**3-Phosphoserine**

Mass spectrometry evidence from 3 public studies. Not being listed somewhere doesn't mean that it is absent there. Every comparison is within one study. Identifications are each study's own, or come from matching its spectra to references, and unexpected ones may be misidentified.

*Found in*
- cultured cells (Escherichia coli)	1 study
- prostate (Homo sapiens)	1 study
- CAR T cells (Homo sapiens)	1 study